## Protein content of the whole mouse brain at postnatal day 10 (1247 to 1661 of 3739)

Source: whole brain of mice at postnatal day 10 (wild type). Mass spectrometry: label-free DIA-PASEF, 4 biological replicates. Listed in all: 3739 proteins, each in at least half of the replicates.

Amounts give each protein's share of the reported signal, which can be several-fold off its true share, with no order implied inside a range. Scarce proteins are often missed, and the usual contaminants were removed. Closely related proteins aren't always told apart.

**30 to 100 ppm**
Abcd3 (ATP-binding cassette sub-family D member 3); Abhd6 (Monoacylglycerol lipase ABHD6); Acads (Short-chain specific acyl-CoA dehydrogenase, mitochondrial); Aco1 (Cytoplasmic aconitate hydratase); Acox1 (Peroxisomal acyl-coenzyme A oxidase 1); Acsl3 (Fatty acid CoA ligase Acsl3); Actr10 (Actin-related protein 10); Adam22 (Disintegrin and metalloproteinase domain-containing protein 22); Adam23 (Disintegrin and metalloproteinase domain-containing protein 23); Adk (Adenosine kinase); Adss1 (Adenylosuccinate synthetase isozyme 1); Agap3 (Arf-GAP with GTPase, ANK repeat and PH domain-containing protein 3); Akap12 (A-kinase anchor protein 12); Akap9 (A-kinase anchor protein 9); Aldh1b1 (Aldehyde dehydrogenase X, mitochondrial); Aldh1l2 (Mitochondrial 10-formyltetrahydrofolate dehydrogenase); Aldh3a2 (Aldehyde dehydrogenase family 3 member A2); Anp32b (Acidic leucine-rich nuclear phosphoprotein 32 family member B); Anxa2 (Annexin A2); Anxa3 (Annexin A3); Ap1g1 (AP-1 complex subunit gamma-1); Ap1m1 (AP-1 complex subunit mu-1); Ap3m2 (AP-3 complex subunit mu-2); Ap3s1 (AP-3 complex subunit sigma-1); Apex1 (DNA repair nuclease/redox regulator APEX1).
Appl1 (DCC-interacting protein 13-alpha); Aprt (Adenine phosphoribosyltransferase); Arfgap1 (ADP-ribosylation factor GTPase-activating protein 1); Arhgap44 (Rho GTPase-activating protein 44); Arl1 (ADP-ribosylation factor-like protein 1); Arl6 (ADP-ribosylation factor-like protein 6); Armc1 (Armadillo repeat-containing protein 1); Arsb (Arylsulfatase B); Atad1 (Outer mitochondrial transmembrane helix translocase); Atad3a (ATPase family AAA domain-containing protein 3A); Atcay (Caytaxin); Atg3 (Ubiquitin-like-conjugating enzyme ATG3); Atl1 (Atlastin-1); Atp6v0c (V-type proton ATPase 16 kDa proteolipid subunit c); Atp6v1g1 (V-type proton ATPase subunit G 1); Atp8a1 (Phospholipid-transporting ATPase IA); Banf1 (Barrier-to-autointegration factor); Bcl2l13 (Bcl-2-like protein 13); Bphl (Serine hydrolase BPHL); Bsn (Protein bassoon); Btf3l4 (Transcription factor BTF3 homolog 4); Bzw1 (eIF5-mimic protein 2); Cab39 (Calcium-binding protein 39); Cacna2d2 (Voltage-dependent calcium channel subunit alpha-2/delta-2); Cacng8 (Voltage-dependent calcium channel gamma-8 subunit).
Cadm4 (Cell adhesion molecule 4); Camk1 (Calcium/calmodulin-dependent protein kinase type 1); Camkk2 (Calcium/calmodulin-dependent protein kinase kinase 2); Capns1 (Calpain small subunit 1); Cat (Catalase); Ccar2 (Cell cycle and apoptosis regulator protein 2); Ccdc47 (PAT complex subunit CCDC47); Ccny (Cyclin-Y); Cdk5 (Cyclin-dependent kinase 5); Cep170b (Centrosomal protein of 170 kDa protein B); Cfl2 (Cofilin-2); Chl1 (Neural cell adhesion molecule L1-like protein); Chmp5 (Charged multivesicular body protein 5); Chp1 (Calcineurin B homologous protein 1); Clic1 (Chloride intracellular channel protein 1); Clip2 (CAP-Gly domain-containing linker protein 2); Clstn1 (Calsyntenin-1); Cnpy2 (Protein canopy homolog 2); Cntfr (Ciliary neurotrophic factor receptor subunit alpha); Col12a1 (Collagen alpha-1(XII) chain); Comt (Catechol O-methyltransferase); Copb2 (Coatomer subunit beta'); Copg1 (Coatomer subunit gamma-1); Cops2 (COP9 signalosome complex subunit 2); Cops5 (COP9 signalosome complex subunit 5).
Cops6 (COP9 signalosome complex subunit 6); Cops8 (COP9 signalosome complex subunit 8); Copz1 (Coatomer subunit zeta-1); Coro1b (Coronin-1B); Crtac1 (Cartilage acidic protein 1); Csnk1d (Casein kinase I isoform delta); Cstb (Cystatin-B); Cul3 (Cullin-3); Cyb5r3 (NADH-cytochrome b5 reductase 3); Cygb (Cytoglobin); Cyp46a1 (Cholesterol 24-hydroxylase); Dbnl (Drebrin-like protein); Dclk2 (Serine/threonine-protein kinase DCLK2); Dcx (Neuronal migration protein doublecortin); Ddx42 (ATP-dependent RNA helicase DDX42); Dhcr7 (7-dehydrocholesterol reductase); Dhrs1 (Dehydrogenase/reductase SDR family member 1); Dlgap2 (Disks large-associated protein 2); Dnaja3 (DnaJ homolog subfamily A member 3, mitochondrial); Dnajc11 (DnaJ homolog subfamily C member 11); Drg2 (Developmentally-regulated GTP-binding protein 2); Dtd1 (D-aminoacyl-tRNA deacylase 1); Dusp3 (Dual specificity protein phosphatase 3); Dync1i1 (Cytoplasmic dynein 1 intermediate chain 1); Eef1d (Elongation factor 1-delta).
Eftud2 (116 kDa U5 small nuclear ribonucleoprotein component); Eif3c (Eukaryotic translation initiation factor 3 subunit C); Eif3d (Eukaryotic translation initiation factor 3 subunit D); Eif3e (Eukaryotic translation initiation factor 3 subunit E); Eif3j1/Eif3j2 (Eukaryotic translation initiation factor 3 subunit J-A); Eif3k (Eukaryotic translation initiation factor 3 subunit K); Eif4a3 (Eukaryotic initiation factor 4A-III); Eif4e (Eukaryotic translation initiation factor 4E); Eif4g1 (Eukaryotic translation initiation factor 4 gamma 1); Eif4g2 (Eukaryotic translation initiation factor 4 gamma 2); Eif5 (Eukaryotic translation initiation factor 5); Elavl4 (ELAV-like protein 4); Elmo2 (Engulfment and cell motility protein 2); Eloc (Elongin-C); Elp1 (Elongator complex protein 1); Endod1 (Endonuclease domain-containing 1 protein); Enpp6 (Glycerophosphocholine cholinephosphodiesterase ENPP6); Ensa (Alpha-endosulfine); Eps15l1 (Epidermal growth factor receptor substrate 15-like 1); Erlin1 (Erlin-1); Etfdh (Electron transfer flavoprotein-ubiquinone oxidoreductase, mitochondrial); Exoc3 (Exocyst complex component 3); Exoc8 (Exocyst complex component 8); Extl3 (Exostosin-like 3); Faf2 (FAS-associated factor 2).
Fahd1 (Oxaloacetate tautomerase FAHD1, mitochondrial); Fahd2a (Oxaloacetate tautomerase Fahd2a, mitochondrial); Fam98b (Protein FAM98B); Fdps (Farnesyl pyrophosphate synthase); Fech (Ferrochelatase, mitochondrial); Fermt2 (Fermitin family homolog 2); Fgf12 (Fibroblast growth factor 12); Fkbp4 (Peptidyl-prolyl cis-trans isomerase FKBP4); Fkbp8 (Peptidyl-prolyl cis-trans isomerase FKBP8); Fsd1 (Fibronectin type III and SPRY domain-containing protein 1); Fth1 (Ferritin heavy chain); Fubp1 (Far upstream element-binding protein 1); Gaa (Lysosomal alpha-glucosidase); Gabarapl2 (Gamma-aminobutyric acid receptor-associated protein-like 2); Gabrb3 (Gamma-aminobutyric acid receptor subunit beta-3); Gabrg2 (Gamma-aminobutyric acid receptor subunit gamma-2); Gad1 (Glutamate decarboxylase 1); Gas7 (Growth arrest-specific protein 7); Gatd1 (Glutamine amidotransferase-like class 1 domain-containing protein 1); Gclm (Glutamate--cysteine ligase regulatory subunit); Get4 (Golgi to ER traffic protein 4 homolog); Gipc1 (PDZ domain-containing protein GIPC1); Git1 (ARF GTPase-activating protein GIT1); Gk (Glycerol kinase); Gltp (Glycolipid transfer protein).
Gnal (Guanine nucleotide-binding protein G(olf) subunit alpha); Gng13 (Guanine nucleotide-binding protein G(I)/G(S)/G(O) subunit gamma-13); Gng3 (Guanine nucleotide-binding protein G(I)/G(S)/G(O) subunit gamma-3); Gorasp2 (Golgi reassembly-stacking protein 2); Gpc1 (Glypican-1); Gpd1l (Glycerol-3-phosphate dehydrogenase 1-like protein); Gpr37l1 (G-protein coupled receptor 37-like 1); Grb2 (Growth factor receptor-bound protein 2); Gria1 (Glutamate receptor 1); Gria4 (Glutamate receptor 4); Grm2 (Metabotropic glutamate receptor 2); Gsk3b (Glycogen synthase kinase-3 beta); Gss (Glutathione synthetase); Hdac2 (Histone deacetylase 2); Hdlbp (Vigilin); Hexb (Beta-hexosaminidase subunit beta); Hgs (Hepatocyte growth factor-regulated tyrosine kinase substrate); Hip1 (Huntingtin-interacting protein 1); Hmgcl (Hydroxymethylglutaryl-CoA lyase, mitochondrial); Hnrnpa0 (Heterogeneous nuclear ribonucleoprotein A0); Hspa1b/Hspa1a (Heat shock 70 kDa protein 1B); Iars1 (Isoleucine--tRNA ligase, cytoplasmic); Igsf21 (Immunoglobulin superfamily member 21); Ilf2 (Interleukin enhancer-binding factor 2); Ipo9 (Importin-9).
Irgq (Immunity-related GTPase family Q protein); Itfg1 (T-cell immunomodulatory protein); Itgb1 (Integrin beta-1); Itpa (Inosine triphosphate pyrophosphatase); Itpka (Inositol-trisphosphate 3-kinase A); Itpr1 (Inositol 1,4,5-trisphosphate-gated calcium channel ITPR1); Itsn1 (Intersectin-1); Kalrn (Kalirin); Kars1 (Lysine--tRNA ligase); Kgd4 (Alpha-ketoglutarate dehydrogenase component 4); Kiaa0513 (Uncharacterized protein KIAA0513); Kif21a (Kinesin-like protein KIF21A); Kif3a (Kinesin-like protein KIF3A); Kif5b (Kinesin-1 heavy chain); Kndc1 (Kinase non-catalytic C-lobe domain-containing protein 1); Kpna3 (Importin subunit alpha-4); Lamtor3 (Ragulator complex protein LAMTOR3); Lars1 (Leucine--tRNA ligase, cytoplasmic); Lman1 (Protein ERGIC-53); Lmna (Prelamin-A/C); Lmnb2 (Lamin-B2); Lrpap1 (Alpha-2-macroglobulin receptor-associated protein); Lrrc4b (Leucine-rich repeat-containing protein 4B); Lrrc7 (Leucine-rich repeat-containing protein 7); Lsamp (Limbic system-associated membrane protein).
Lsm2 (U6 snRNA-associated Sm-like protein LSm2); Lypla1 (Acyl-protein thioesterase 1); Lzic (Protein LZIC); Madd (MAP kinase-activating death domain protein); Map2k6 (Dual specificity mitogen-activated protein kinase kinase 6); Map7d1 (MAP7 domain-containing protein 1); Mapk10 (Mitogen-activated protein kinase 10); Mapre2 (Microtubule-associated protein RP/EB family member 2); Mat2b (Methionine adenosyltransferase 2 subunit beta); Mcts1 (Malignant T-cell-amplified sequence 1); Mecp2 (Methyl-CpG-binding protein 2); Mecr (Enoyl-[acyl-carrier-protein] reductase, mitochondrial); Mob4 (MOB-like protein phocein); Mocs3 (Adenylyltransferase and sulfurtransferase MOCS3); Mpi (Mannose-6-phosphate isomerase); Mras (Ras-related protein M-Ras); Mrpl40 (Large ribosomal subunit protein mL40); Msn (Moesin); Mtco1 (Cytochrome c oxidase subunit 1); Mtfp1 (Mitochondrial fission process protein 1); Mtfr1l (Mitochondrial fission regulator 1-like); Mthfd1l (Monofunctional C1-tetrahydrofolate synthase, mitochondrial); Nans (N-acetylneuraminate-9-phosphate synthase); Nbea (Neurobeachin); Ncs1 (Neuronal calcium sensor 1).
Ndufa5 (NADH dehydrogenase [ubiquinone] 1 alpha subcomplex subunit 5); Ndufs5 (NADH dehydrogenase [ubiquinone] iron-sulfur protein 5); Necab1 (N-terminal EF-hand calcium-binding protein 1); Nedd4 (E3 ubiquitin-protein ligase NEDD4); Nfu1 (NFU1 iron-sulfur cluster scaffold homolog, mitochondrial); Ngef (Ephexin-1); Nif3l1 (NIF3-like protein 1); Nit2 (Omega-amidase NIT2); Nmt2 (Glycylpeptide N-tetradecanoyltransferase 2); Nomo1 (BOS complex subunit NOMO1); Nrxn3 (Neurexin-3); Nsdhl (Sterol-4-alpha-carboxylate 3-dehydrogenase, decarboxylating); Nucb1 (Nucleobindin-1); Nudc (Nuclear migration protein nudC); Nudt10/Nudt11 (Diphosphoinositol polyphosphate phosphohydrolase 3-alpha); Numbl (Numb-like protein); Oat (Ornithine aminotransferase, mitochondrial); Oga (Protein O-GlcNAcase); Olfm1 (Noelin); Osbpl8 (Oxysterol-binding protein-related protein 8); Oxsr1 (Serine/threonine-protein kinase OSR1); Pabpn1 (Polyadenylate-binding protein 2); Pacs1 (Phosphofurin acidic cluster sorting protein 1); Pacsin2 (Protein kinase C and casein kinase substrate in neurons protein 2); Pakap (PALM2-AKAP2 fusion protein).
Parva (Alpha-parvin); Pcca (Propionyl-CoA carboxylase alpha chain, mitochondrial); Pclo (Protein piccolo); Pcyt2 (Ethanolamine-phosphate cytidylyltransferase); Pdap1 (28 kDa heat- and acid-stable phosphoprotein); Pdcd6 (Programmed cell death protein 6); Pde2a (cGMP-dependent 3',5'-cyclic phosphodiesterase); Pdk1 ([Pyruvate dehydrogenase (acetyl-transferring)] kinase isozyme 1, mitochondrial); Pex5l (PEX5-related protein); Pfdn5 (Prefoldin subunit 5); Pgrmc2 (Membrane-associated progesterone receptor component 2); Picalm (Phosphatidylinositol-binding clathrin assembly protein); Pik3r4 (Phosphoinositide 3-kinase regulatory subunit 4); Pin1 (Peptidyl-prolyl cis-trans isomerase NIMA-interacting 1); Pip4k2b (Phosphatidylinositol 5-phosphate 4-kinase type-2 beta); Pitpnc1 (Cytoplasmic phosphatidylinositol transfer protein 1); Pitpnm1 (Membrane-associated phosphatidylinositol transfer protein 1); Plbd2 (Putative phospholipase B-like 2); Plcxd3 (PI-PLC X domain-containing protein 3); Plpbp (Pyridoxal phosphate homeostasis protein); Plxna1 (Plexin-A1); Plxna4 (Plexin-A4); Pnp (Purine nucleoside phosphorylase); Pnpla6 (Patatin-like phospholipase domain-containing protein 6); Ppm1e (Protein phosphatase 1E).
Ppp5c (Serine/threonine-protein phosphatase 5); Praf2 (PRA1 family protein 2); Prepl (Prolyl endopeptidase-like); Prkcd (Protein kinase C delta type); Prkcsh (Glucosidase 2 subunit beta); Prmt5 (Protein arginine N-methyltransferase 5); Prnp (Major prion protein); Prps1 (Ribose-phosphate pyrophosphokinase 1); Prune1 (Exopolyphosphatase PRUNE1); Prxl2b (Prostamide/prostaglandin F synthase); Psmb6 (Proteasome subunit beta type-6); Psmd5 (26S proteasome non-ATPase regulatory subunit 5); Psmd6 (26S proteasome non-ATPase regulatory subunit 6); Psmd8 (26S proteasome non-ATPase regulatory subunit 8); Psme1 (Proteasome activator complex subunit 1); Ptbp2 (Polypyrimidine tract-binding protein 2); Ptcd3 (Small ribosomal subunit protein mS39); Ptpn11 (Tyrosine-protein phosphatase non-receptor type 11); Ptprs (Receptor-type tyrosine-protein phosphatase S); Ptrh2 (Peptidyl-tRNA hydrolase 2, mitochondrial); Puf60 (Poly(U)-binding-splicing factor PUF60); Purg (Purine-rich element-binding protein gamma); Pycr2 (Pyrroline-5-carboxylate reductase 2); Pycr3 (Pyrroline-5-carboxylate reductase 3); Rab35 (Ras-related protein Rab-35).
Rab3b (Ras-related protein Rab-3B); Rab4a (Ras-related protein Rab-4A); Rab5b (Ras-related protein Rab-5B); Rab9b (Ras-related protein Rab-9B); Rabl6 (Rab-like protein 6); Rangap1 (Ran GTPase-activating protein 1); Rap1gap (Rap1 GTPase-activating protein 1); Rapgef4 (Rap guanine nucleotide exchange factor 4); Rbp1 (Retinol-binding protein 1); Reep2 (Receptor expression-enhancing protein 2); Rgs7 (Regulator of G-protein signaling 7); Rhob (Rho-related GTP-binding protein RhoB); Rhog (Rho-related GTP-binding protein RhoG); Rmdn3 (Regulator of microtubule dynamics protein 3); Rnf214 (RING finger protein 214); Rph3a (Rabphilin-3A); Rpl18a (Large ribosomal subunit protein eL20); Rpl19 (Large ribosomal subunit protein eL19); Rpl30 (Large ribosomal subunit protein eL30); Rpl32 (Large ribosomal subunit protein eL32); Rpl8 (Large ribosomal subunit protein uL2); Rps15 (Small ribosomal subunit protein uS19); Rps26 (Small ribosomal subunit protein eS26); Rps27l (Small ribosomal subunit protein eS27-like); Rps5 (Small ribosomal subunit protein uS7).
Rraga (Ras-related GTP-binding protein A); Rras2 (Ras-related protein R-Ras2); Rsu1 (Ras suppressor protein 1); RTRAF (RNA transcription, translation and transport factor protein); Ruvbl2 (RuvB-like 2); S100a1 (Protein S100-A1); S100a13 (Protein S100-A13); Sbf1 (Myotubularin-related protein 5); Scamp1 (Secretory carrier-associated membrane protein 1); Scfd1 (Sec1 family domain-containing protein 1); Scn1b (Sodium channel regulatory subunit beta-1); Sdr39u1 (Epimerase family protein SDR39U1); Sec22b (Vesicle-trafficking protein SEC22b); Sephs1 (Selenide, water dikinase 1); Septin4 (Septin-4); Setd7 (Histone-lysine N-methyltransferase SETD7); Sf1 (Splicing factor 1); Sf3b3 (Splicing factor 3B subunit 3); Sgta (Small glutamine-rich tetratricopeptide repeat-containing protein alpha); Sh3glb1 (Endophilin-B1); Shank1 (SH3 and multiple ankyrin repeat domains protein 1); Shank3 (SH3 and multiple ankyrin repeat domains protein 3); Shroom2 (Protein Shroom2); Slc1a6 (Excitatory amino acid transporter 4); Slc25a23 (Mitochondrial adenyl nucleotide antiporter SLC25A23).
Slc25a25 (Mitochondrial adenyl nucleotide antiporter SLC25A25); Slc2a3 (Solute carrier family 2, facilitated glucose transporter member 3); Slc4a10 (Sodium-driven chloride bicarbonate exchanger); Slc6a17 (Sodium-dependent neutral amino acid transporter SLC6A17); Slc7a14 (Solute carrier family 7 member 14); Slk (STE20-like serine/threonine-protein kinase); Smc1a (Structural maintenance of chromosomes protein 1A); Snrpa (U1 small nuclear ribonucleoprotein A); Snrpb/Snrpn (Small nuclear ribonucleoprotein-associated protein B); Snrpd2 (Small nuclear ribonucleoprotein Sm D2); Snrpe (Small nuclear ribonucleoprotein E); Snta1 (Alpha-1-syntrophin); Sorbs2 (Sorbin and SH3 domain-containing protein 2); Sparc (SPARC); Sparcl1 (SPARC-like protein 1); Srgap3 (SLIT-ROBO Rho GTPase-activating protein 3); Srsf10 (Serine/arginine-rich splicing factor 10); Srsf6 (Serine/arginine-rich splicing factor 6); Srsf7 (Serine/arginine-rich splicing factor 7); Stk24 (Serine/threonine-protein kinase 24); Stk39 (STE20/SPS1-related proline-alanine-rich protein kinase); Strn4 (Striatin-4); Stx12 (Syntaxin-12); Stx7 (Syntaxin-7); Stxbp5l (Syntaxin-binding protein 5-like).
Suclg1 (Succinate--CoA ligase [ADP/GDP-forming] subunit alpha, mitochondrial); Syn3 (Synapsin-3); Syngap1 (Ras/Rap GTPase-activating protein SynGAP); Synj2bp (Synaptojanin-2-binding protein); Syt7 (Synaptotagmin-7); Tagln2 (Transgelin-2); Tbc1d24 (TBC1 domain family member 24); Tbca (Tubulin-specific chaperone A); Tbcb (Tubulin-folding cofactor B); Timm10 (Mitochondrial import inner membrane translocase subunit Tim10); Timm50 (Mitochondrial import inner membrane translocase subunit TIM50); Tjp1 (Tight junction protein 1); Tmed10 (Transmembrane emp24 domain-containing protein 10); Tmem33 (Transmembrane protein 33); Tmpo (Lamina-associated polypeptide 2, isoforms alpha/zeta); Tmx2 (Thioredoxin-related transmembrane protein 2); Tnc (Tenascin); Tomm20 (Mitochondrial import receptor subunit TOM20 homolog); Tpm4 (Tropomyosin alpha-4 chain); Tprg1l (Tumor protein p63-regulated gene 1-like protein); Tra2b (Transformer-2 protein homolog beta); Trappc4 (Trafficking protein particle complex subunit 4); Tsfm (Elongation factor Ts, mitochondrial); Tsn (Translin); Txndc5 (Thioredoxin domain-containing protein 5).
U2af1 (Splicing factor U2AF 35 kDa subunit); Ubap2l (Ubiquitin-associated protein 2-like); Ube3a (Ubiquitin-protein ligase E3A); Uso1 (General vesicular transport factor p115); Usp9x (Ubiquitin carboxyl-terminal hydrolase 9X); Vars1 (Valine--tRNA ligase); Vcan (Versican core protein); Vgf (Neurosecretory protein VGF); Vps26a (Vacuolar protein sorting-associated protein 26A); Vps29 (Vacuolar protein sorting-associated protein 29); Vps45 (Vacuolar protein sorting-associated protein 45); Vps4a (Vacuolar protein sorting-associated protein 4A); Vps53 (Vacuolar protein sorting-associated protein 53 homolog); Wdr37 (WD repeat-containing protein 37); Xpo1 (Exportin-1).